Guanine nucleotide-binding protein G(I)/G(S)/G(T) subunit beta-3 (GNB3) in Homo sapiens [P16520]

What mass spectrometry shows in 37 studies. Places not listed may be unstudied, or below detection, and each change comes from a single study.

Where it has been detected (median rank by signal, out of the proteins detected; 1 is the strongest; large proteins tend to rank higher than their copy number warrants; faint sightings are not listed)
- retina: no. 280 of 4100 (2 studies, 210 to 350)
- retinal pigment epithelium: no. 750 of 7100 (1 study)
- KCNR cells: no. 1000 of 8700 (1 study)
- D283 Med cells: no. 1100 of 9600 (1 study)
- neural retina: no. 320 of 810 (1 study)
- Mast97 cells: no. 1100 of 8700 (1 study)
- iPSC-derived macrophages: no. 1100 of 7200 (2 studies, 300 to 1800)
- MAST109 cells: no. 1400 of 8700 (1 study)
- coronary artery endothelial cells: no. 1300 of 4800 (1 study)
- chorionic villi: no. 820 of 1500 (1 study)
- testis: no. 970 of 2000 (1 study)
- iPSC-derived neural stem cells (Homo sapiens with Dengue virus): no. 970 of 1500 (1 study)
- iPSC-derived dopaminergic neurons: no. 2400 of 8800 (1 study)
- iPSC-derived neural stem cells (Homo sapiens with Zika virus): no. 1000 of 1500 (1 study)
- iPSC-derived neural stem cells: no. 1000 of 1500 (1 study)
- HaCaT cells (Homo sapiens with Human alphaherpesvirus 1): no. 2000 of 5800 (1 study)
- hCMEC/D3 cells: no. 1600 of 3200 (1 study)
- white matter: no. 2400 of 6900 (1 study)
- monocytes: no. 1900 of 3900 (1 study)
- iPSC-derived retinal pigment epithelium: no. 2900 of 7600 (1 study)
- H1299 cells: no. 3000 of 7500 (2 studies, 1500 to 4400)
- pheochromocytoma cells: no. 2100 of 3600 (1 study)
- HT-1080 cells: no. 3900 of 8200 (1 study)
- fibroblasts (Homo sapiens with human cytomegalovirus): no. 3600 of 6600 (1 study)
- cerebral organoids: no. 4000 of 6900 (2 studies, 3900 to 4100)
- GSC456 glioblastoma stem cells: no. 4000 of 7000 (1 study)
- medulloblastoma: no. 4400 of 8200 (1 study)
- glioma stem cells: no. 4100 of 7000 (1 study)
- kidney cortex: no. 3900 of 6200 (1 study)
- medulloblastoma tumor: no. 4500 of 8300 (1 study)
- HEK293T cells: no. 4400 of 7600 (1 study)

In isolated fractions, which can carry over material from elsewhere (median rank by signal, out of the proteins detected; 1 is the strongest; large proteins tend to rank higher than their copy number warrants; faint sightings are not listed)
- retina, extracellular vesicles: no. 38 of 1300 (1 study)
- middle frontal gyrus, membranes: no. 100 of 1700 (1 study)
- retina, RIPA buffer extract: no. 380 of 4600 (1 study)
- retina, lysis buffer extract: no. 560 of 4400 (1 study)
- retinal pigment epithelium, mitochondria-enriched fraction: no. 1000 of 4100 (1 study)

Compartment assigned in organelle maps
- plasma membrane: SGBS preadipocytes

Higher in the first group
- YRDC knockdown vs control knockdown, both in high threonine medium [human GSC456 glioblastoma stem cells]: 1.4× (n=4)
- day 1 vs day 0 of neuronal differentiation [H9 human embryonic stem cells differentiating into induced neurons by NGN2 induction]: 1.5× (n=2)
- day 2 vs day 0 of neuronal differentiation [H9 human embryonic stem cells differentiating into induced neurons by NGN2 induction]: 1.6× (n=2)
- day 4 vs day 0 of neuronal differentiation [H9 human embryonic stem cells differentiating into induced neurons by NGN2 induction]: 1.8× (n=2)
- day 6 vs day 0 of neuronal differentiation [H9 human embryonic stem cells differentiating into induced neurons by NGN2 induction]: 2.1× (n=2); this study has 3 more such comparisons
- 9 days of differentiation vs undifferentiated iPSCs [human iPSC-derived NGN2-induced glial-free excitatory neurons (igNeurons) differentiated from iPSCs]: 4.9× (n=3)
- day 40 neurons vs undifferentiated iPSCs [human iPSC-derived NGN2-induced glial-free excitatory neurons (igNeurons) differentiated from iPSCs]: 12× (n=3)
- palbociclib (7 days) vs DMSO, in serum-containing medium [human MDA-MB-231 breast cancer cells]: 4.6× (n=2)
- palbociclib (7 days) vs DMSO, serum-free medium for the last 24 h [human MDA-MB-231 breast cancer cells]: 1.6× (n=3)

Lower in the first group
- 12 h after enzymatic dissociation vs undissociated monolayer [human induced pluripotent stem cell-derived retinal pigment epithelium monolayers]: 1.5× (n=3)
- 48 h after enzymatic dissociation vs undissociated monolayer [human induced pluripotent stem cell-derived retinal pigment epithelium monolayers]: 2.6× (n=3)